**Homo sapiens CRYL1 (Lambda-crystallin homolog) (entries 1 to 286 of 572)**

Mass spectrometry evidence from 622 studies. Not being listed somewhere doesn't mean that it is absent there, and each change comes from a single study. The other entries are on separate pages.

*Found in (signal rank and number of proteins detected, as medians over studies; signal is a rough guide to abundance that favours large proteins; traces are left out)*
kidney cortex [#180 of 4600 (2 studies, 150 to 210)]
kidney tubulointerstitium [#220 of 6800 (1 study)]
jejunal enterocytes [#220 of 6200 (1 study)]
jejunal mucosa [#240 of 6400 (1 study)]
kidney [#180 of 2700 (10 studies, middle half 140 to 320)]
lens [#130 of 880 (2 studies, 120 to 140)]
liver [#310 of 4700 (21 studies, middle half 260 to 460)]
hepatocytes [#280 of 3500 (7 studies, 160 to 690)]
primary hepatocytes [#340 of 4900 (3 studies, 290 to 440)]
medulla oblongata [#270 of 2900 (1 study)]
Purkinje cells [#290 of 3400 (1 study)]
brainstem [#320 of 4000 (1 study)]
olfactory bulb [#320 of 3000 (2 studies, 270 to 360)]
kidney tubules [#410 of 5000 (1 study)]
tubulointerstitium [#210 of 1300 (1 study)]
dentate gyrus [#470 of 4900 (1 study)]
anterior lens capsule [#500 of 5500 (1 study)]
renal proximal tubular epithelial cells [#610 of 7500 (1 study)]
renal proximal tubular epithelial cells (Homo sapiens with BK polyomavirus) [#660 of 7500 (1 study)]
CA1 region of hippocampus [#550 of 5300 (1 study)]
bile [#340 of 2000 (2 studies, 240 to 450)]
white matter [#340 of 2000 (6 studies, 260 to 1100)]
liver metastasis [#650 of 7000 (1 study)]
hepatocyte spheroids [#450 of 3200 (3 studies, 350 to 560)]
olfactory mucosa [#490 of 3300 (1 study)]
metastatic pancreatic ductal adenocarcinoma tumor [#710 of 7000 (1 study)]
choroid plexus organoids [#670 of 6300 (1 study)]
entorhinal cortex [#600 of 4800 (1 study)]
iris [#460 of 2800 (1 study)]
brain [#640 of 4700 (5 studies, 310 to 1100)]
prostate cancer organoids [#780 of 7100 (1 study)]
perirhinal cortex [#650 of 4900 (1 study)]
intestinal organoid monolayers (Homo sapiens with microbial community) [#760 of 6300 (1 study)]
frontal cortex [#570 of 3500 (6 studies, 490 to 890)]
semen [#410 of 1800 (1 study)]
glomeruli [#630 of 4000 (2 studies, 570 to 680)]
seminal plasma [#280 of 780 (1 study)]
articular chondrocytes [#860 of 7200 (1 study)]
SW1463 cells [#940 of 8600 (1 study)]
substantia nigra [#710 of 4800 (3 studies, 660 to 1200)]
Caco-2 cells [#660 of 3900 (2 studies, 490 to 830)]
cultured adipocytes [#840 of 6000 (1 study)]
synovial membrane [#920 of 7000 (1 study)]
dorsolateral prefrontal cortex [#600 of 2800 (1 study)]
liver spheroids [#690 of 3700 (2 studies, 670 to 700)]
intestinal epithelial cell monolayers [#840 of 5500 (1 study)]
patient-derived tumoroids [#930 of 6600 (1 study)]
aortic valve [#720 of 3800 (1 study)]
cerebellum [#720 of 3700 (5 studies, 390 to 740)]
iPSC-derived dopaminergic neurons [#1100 of 8800 (1 study)]
colon goblet cells [#990 of 6800 (1 study)]
temporal cortex [#840 of 4800 (2 studies, 630 to 1000)]
glomerulus [#540 of 1800 (4 studies, 450 to 1100)]
retina [#810 of 4100 (2 studies, 780 to 840)]
OMM2.5 cells [#740 of 3400 (1 study)]
sensorimotor cortex [#730 of 3200 (1 study)]
jejunal enteroids [#1100 of 6700 (1 study)]
cartilage chondrocytes [#720 of 3100 (1 study)]
amygdala [#540 of 1700 (1 study)]
middle temporal gyrus [#740 of 3200 (1 study)]
meninges [#680 of 2800 (2 studies, 680 to 690)]
cerebral cortex [#970 of 5500 (5 studies, 360 to 1200)]
ileum [#790 of 3500 (1 study)]
blood [#620 of 2200 (2 studies, 550 to 700)]
hippocampus [#870 of 4100 (4 studies, 470 to 1200)]
retinal pigment epithelium [#1200 of 7100 (1 study)]
medulloblastoma tumor [#1300 of 8300 (1 study)]
temporal artery [#940 of 4200 (1 study)]
parietal cortex [#890 of 3700 (1 study)]
temporal lobe [#900 of 3800 (1 study)]
premotor cortex [#900 of 3700 (1 study)]
mobilized peripheral blood CD34+ cells [#1400 of 8300 (1 study)]
chorionic villi [#590 of 1500 (1 study)]
sperm [#880 of 3300 (8 studies, middle half 720 to 1000)]
C3A cells [#910 of 3400 (1 study)]
microglia [#1300 of 7200 (1 study)]
duodenum [#570 of 1300 (2 studies, 500 to 650)]
terminal ileum [#620 of 1500 (1 study)]
iPSC-derived retinal pigment epithelium [#1400 of 7600 (1 study)]
infrarenal aorta [#780 of 2300 (1 study)]
enteroids [#1300 of 6300 (1 study)]
colon mucosa [#1000 of 3700 (4 studies, 900 to 1100)]
vertebra [#1200 of 5700 (1 study)]
ileal surface epithelium [#540 of 1100 (1 study)]
adipose tissue mast cells [#930 of 3000 (1 study)]
glioblastoma [#1100 of 4300 (6 studies, 560 to 4600)]
thyroid gland [#1100 of 4100 (2 studies)]
pancreatic stroma [#780 of 2000 (1 study)]
colon [#1200 of 4400 (6 studies, 1000 to 2000)]
internal thoracic artery endothelial cells [#960 of 3000 (1 study)]
urine [#790 of 2000 (7 studies, 380 to 1200)]
meningioma [#710 of 1600 (2 studies, 700 to 720)]
pancreas [#1200 of 4500 (5 studies, 1100 to 2000)]
occipital artery [#1200 of 4200 (1 study)]
pelvis [#1300 of 5400 (1 study)]
breast [#1400 of 5900 (3 studies, 1100 to 2400)]
skin mast cells [#980 of 2900 (1 study)]
prefrontal cortex [#730 of 1600 (3 studies, 560 to 2200)]
occipital cortex [#1100 of 3800 (1 study)]
UPMM2 cells [#1000 of 3000 (1 study)]
iPSC-derived macrophages [#1200 of 4500 (4 studies, 1000 to 2300)]
endometrium [#1200 of 4000 (1 study)]
differentiated neurons [#1100 of 3200 (1 study)]
blood outgrowth endothelial cells [#1700 of 8300 (1 study)]
exocrine pancreas [#1500 of 5800 (2 studies, 1100 to 1800)]
monocyte-derived macrophages [#1400 of 5000 (6 studies, 840 to 2000)]
prostate [#990 of 2500 (3 studies, 830 to 1100)]
cerebellar cortex [#760 of 1500 (1 study)]
right atrium [#1400 of 5200 (2 studies)]
tear fluid [#1100 of 3000 (5 studies, 750 to 1200)]
naive T cells [#1500 of 5400 (1 study)]
thoracic aorta [#1600 of 6800 (1 study)]
lung endothelial cells [#1800 of 8500 (1 study)]
endothelial colony forming cells [#1800 of 8300 (1 study)]
prostate tumor orthograft (Homo sapiens with Mus musculus) [#1100 of 3000 (1 study)]
skull [#1300 of 4200 (2 studies, 1200 to 1400)]
seminal vesicle [#870 of 1800 (1 study)]
melanoma [#1700 of 7300 (3 studies, 1300 to 2900)]
high-grade glioma [#1200 of 3500 (2 studies, 1100 to 1300)]
memory T cells [#1500 of 5500 (1 study)]
tonsil [#1200 of 3600 (2 studies, 1100 to 1400)]
blood platelets [#1000 of 2600 (4 studies, 960 to 1400)]
left atrium [#1500 of 5300 (1 study)]
nasal epithelium ALI culture [#1400 of 4300 (1 study)]
nasal epithelium ALI culture (Homo sapiens with Severe acute respiratory syndrome coronavirus 2) [#1400 of 4300 (1 study)]
colorectal adenoma [#1500 of 5200 (2 studies, 1400 to 1700)]
LNCaP AI cells [#1800 of 6700 (1 study)]
transplanted colon organoids [#1500 of 4700 (1 study)]
pancreatic islets [#1500 of 4700 (3 studies, 1100 to 1800)]
coronary artery endothelial cells [#1500 of 4700 (3 studies, 1500 to 2000)]
cardiac endothelial cells [#2000 of 8400 (1 study)]
thrombus [#1000 of 2300 (1 study)]
glioblastoma tumor [#1200 of 3100 (1 study)]
colorectal tumor [#1400 of 4000 (5 studies, 1300 to 2100)]
HepaRG cells [#1000 of 2200 (3 studies, 670 to 1300)]
intestine [#1100 of 2400 (2 studies, 520 to 1600)]
liver microtissues [#800 of 1300 (1 study)]
mitral valve [#1200 of 3000 (1 study)]
visceral adipose tissue [#1000 of 2300 (3 studies, 740 to 1600)]
skin-derived mast cells [#1400 of 4100 (1 study)]
rectal cancer [#1400 of 4000 (1 study)]
urothelial cells [#1900 of 7500 (1 study)]
kidney endothelial cells [#2100 of 8500 (1 study)]
dermal interstitial fluid [#820 of 1300 (1 study)]
paraganglioma [#1300 of 3500 (1 study)]
trigeminal ganglion [#1100 of 2300 (1 study)]
iPSC-derived microglia [#1600 of 4800 (4 studies, 810 to 2200)]
urothelial cells (Homo sapiens with BK polyomavirus) [#2000 of 7500 (1 study)]
upper respiratory tract swabs (Homo sapiens with Severe acute respiratory syndrome coronavirus 2) [#800 of 1200 (1 study)]
lung [#1800 of 5800 (5 studies, 1400 to 2100)]
pelvis bone marrow [#1700 of 5500 (1 study)]
HepAD38 cells [#1600 of 4400 (1 study)]
carotid atherosclerotic plaque [#1300 of 3000 (2 studies, 1100 to 1600)]
AMO-1 cells [#1700 of 5300 (1 study)]
nasal mucosa [#1500 of 4000 (1 study)]
DKFZ-BT40 cells [#1800 of 5600 (1 study)]
midbrain organoids [#1900 of 6300 (1 study)]
motor cortex [#1300 of 3000 (1 study)]
femoral artery [#1500 of 3600 (1 study)]
medulloblastoma [#2100 of 7700 (2 studies, 1300 to 3000)]
platelets [#1400 of 3500 (5 studies, 910 to 1800)]
pancreatic neuroendocrine neoplasm [#2000 of 7000 (1 study)]
LS180 cells [#2600 of 11000 (1 study)]
mural thrombus [#1000 of 1700 (1 study)]
brain endothelial cells [#2300 of 8500 (1 study)]
skin [#1500 of 3700 (7 studies, 1200 to 1900)]
cortical organoids [#1700 of 4900 (4 studies, 1000 to 1900)]
HepG2 cells [#2000 of 6700 (17 studies, middle half 1700 to 2400)]
thyroid [#1100 of 1900 (3 studies, 590 to 1300)]
colon submucosa/wall [#1400 of 3000 (1 study)]
adrenal gland [#2000 of 6300 (3 studies, 1600 to 2300)]
pancreatic tumor [#1800 of 5100 (4 studies, 1600 to 2500)]
KM12SM cells [#2100 of 6700 (1 study)]
BT40 cells [#1700 of 4600 (1 study)]
CD34+ hematopoietic stem/progenitor cells [#2100 of 7000 (1 study)]
umbilical vein endothelial cells [#2000 of 6200 (2 studies, 1200 to 2800)]
liver endothelial cells [#2300 of 8400 (1 study)]
AsPC-1 cells [#1600 of 4000 (3 studies, 1200 to 2400)]
ocular surface [#1000 of 1600 (1 study)]
LNCaP cells [#2000 of 6100 (6 studies, 1100 to 2700)]
cerebral organoids [#2000 of 6100 (7 studies, 490 to 3000)]
macrophages [#1600 of 3900 (1 study)]
kidney organoids [#1600 of 3800 (2 studies, 1500 to 1800)]
ovarian carcinoma [#1700 of 4400 (1 study)]
VCaP cells [#2200 of 7100 (1 study)]
hippocampal graft (Homo sapiens with Mus musculus) [#2300 of 7600 (1 study)]
heart left ventricle [#1900 of 5500 (3 studies, 1700 to 2500)]
leukemic stem/progenitor cells [#2300 of 7800 (1 study)]
skull bone marrow [#1700 of 4300 (1 study)]
skin organoid epidermis [#2200 of 7100 (1 study)]
colon organoids [#2000 of 5400 (2 studies, 1500 to 2400)]
neutrophils [#1700 of 3900 (2 studies, 1400 to 2000)]
dermis [#1300 of 2500 (2 studies, 1200 to 1500)]
anus [#1400 of 2600 (1 study)]
lung tumor [#2000 of 5700 (4 studies, 1400 to 2500)]
colorectal cancer organoids [#2200 of 6300 (2 studies, 1900 to 2400)]
carotid artery [#1300 of 2200 (1 study)]
MCF7 and T47D cells [#2400 of 7400 (1 study)]
exocrine pancreas parenchyma [#1400 of 2500 (1 study)]
UPMD2 cells [#1600 of 3200 (1 study)]
esophagus [#2100 of 5800 (3 studies, 1400 to 2400)]
urinary bladder [#1900 of 4600 (1 study)]
subcutaneous adipose tissue [#1800 of 3900 (3 studies, 760 to 2200)]
left ventricle myocardium [#1500 of 2700 (2 studies, 1200 to 1700)]
uterine fluid [#1400 of 2400 (1 study)]
KM12C cells [#2300 of 6800 (1 study)]
iPSC-derived midbrain dopaminergic neurons [#2300 of 6800 (2 studies, 2200 to 2400)]
skeletal muscle [#1600 of 3200 (7 studies, 650 to 3000)]
pleura [#2200 of 5500 (1 study)]
cultured cancer cells [#2700 of 8300 (1 study)]
limbal epithelial stem cells [#1900 of 4100 (1 study)]
brain organoids (Homo sapiens with Oropouche virus) [#2100 of 5200 (1 study)]
left ventricle [#2100 of 5000 (5 studies, 1800 to 2600)]
ovary [#1800 of 3600 (2 studies, 1300 to 2200)]
monocytes (Homo sapiens with Zika virus) [#1600 of 2800 (1 study)]
LS1034 cells [#2600 of 7900 (1 study)]
LGG275 astrocytoma cells [#2200 of 5300 (1 study)]
monocytes [#1600 of 2800 (1 study)]
pancreatic tumor stroma [#1300 of 1900 (1 study)]
sonicate fluid [#1600 of 2700 (1 study)]
pancreatic ductal adenocarcinoma xenograft (Homo sapiens with Mus musculus) [#1600 of 2800 (1 study)]
aortic endothelial cells [#2400 of 6100 (2 studies)]
lymph node [#1400 of 2000 (1 study)]
OE19 cells [#1800 of 3200 (1 study)]
circulating osteoprogenitor cells [#1700 of 2900 (1 study)]
right atrial appendage [#2000 of 3900 (1 study)]
UPMM3 cells [#1800 of 3200 (1 study)]
dermal microvascular endothelial cells [#2500 of 6500 (1 study)]
HUVEC [#2700 of 7500 (4 studies, 1800 to 4100)]
pancreatic duct-like organoids [#2300 of 5200 (2 studies, 2200 to 2400)]
placenta barrier model [#2700 of 7000 (1 study)]
tumor [#2500 of 6200 (1 study)]
SW1990 cells [#2700 of 7000 (1 study)]
intermediate monocytes [#2100 of 4100 (1 study)]
heart [#2200 of 4300 (2 studies, 1800 to 2500)]
pancreatic tumor epithelium [#1800 of 3200 (1 study)]
myocardium [#1800 of 2800 (1 study)]
breast tumor [#2300 of 4900 (3 studies, 900 to 2300)]
GP2d cells [#2600 of 6200 (1 study)]
melanoma tumor [#1700 of 2700 (1 study)]
muscle-tendon tissue [#1800 of 3000 (1 study)]
SK-MEL-28 cells [#3500 of 11000 (1 study)]
dermal fibroblasts [#2600 of 5700 (4 studies, 800 to 4000)]
liver sinusoidal endothelial cells [#2800 of 6800 (1 study)]
peripheral blood mononuclear cells [#2700 of 6100 (4 studies, 1800 to 3600)]
synovial fibroblasts [#2700 of 6000 (1 study)]
right ventricle myocardium [#1800 of 2600 (1 study)]
Jurkat cells [#2900 of 7100 (6 studies, 2300 to 4700)]
Caco-2 cells (Homo sapiens with Severe acute respiratory syndrome coronavirus 2) [#2500 of 5200 (1 study)]
stem cell-derived cardiomyocyte aggregates [#2200 of 4000 (1 study)]
PC-3 cells [#2900 of 6600 (6 studies, 1800 to 3400)]
patient-derived glioblastoma cells [#2300 of 4100 (1 study)]
interventricular septum [#2600 of 5400 (1 study)]
testis [#2700 of 5700 (1 study)]
craniopharyngioma [#2100 of 3600 (1 study)]
differentiated neural progenitor cells [#2700 of 5900 (1 study)]
induced regulatory T cells [#2100 of 3500 (1 study)]
blood neutrophils [#2400 of 4300 (4 studies, 1300 to 2800)]
Ewing sarcoma cells [#3100 of 7300 (1 study)]
dermal lymphatic endothelial cells [#2500 of 4600 (1 study)]
OV81.2 cells [#3100 of 7200 (1 study)]
endothelial cells [#2400 of 4300 (1 study)]
MRC-5 cells [#2800 of 5900 (1 study)]
keratinocytes [#2300 of 4000 (1 study)]
SW48 cells [#2100 of 3400 (1 study)]
DKFZ-BT66 cells [#2800 of 5700 (1 study)]
mammary epithelial and breast cancer cell lines [#2400 of 4300 (1 study)]
soleus muscle [#2500 of 4700 (2 studies, 1800 to 3300)]
CD4+CCR6+ T cells [#2600 of 5000 (1 study)]
chronic lymphocytic leukemia cells [#2200 of 3400 (2 studies, 1900 to 2500)]
GSC456 glioblastoma stem cells [#3100 of 7000 (1 study)]
honeycomb cyst airway [#2200 of 3500 (1 study)]
ovarian tumor [#3200 of 7300 (3 studies, 1400 to 3300)]
MCF-7 cells [#3200 of 7000 (16 studies, middle half 2700 to 4300)]
organotypic epidermis [#3100 of 6700 (1 study)]
SK-MEL-2 cells [#3400 of 8000 (1 study)]
pheochromocytoma cells [#2300 of 3600 (1 study)]
ABC-1 cells [#2200 of 3300 (1 study)]
skeletal muscle myotubes [#2300 of 3600 (1 study)]
kidney tubular epithelial cells [#3700 of 9200 (1 study)]
Ishikawa cells [#3200 of 6800 (1 study)]
diffuse intrinsic pontine glioma cells [#2400 of 3800 (1 study)]
MRC-5 cells (Homo sapiens with Simian adenovirus Y25 with Severe acute respiratory syndrome coronavirus 2) [#3000 of 5900 (1 study)]
THP-1 macrophages [#2900 of 5500 (5 studies, 1600 to 4200)]
iPSC-derived cortical neurons [#2900 of 5500 (2 studies, 2600 to 3200)]
MD55A3 cells [#3500 of 7700 (1 study)]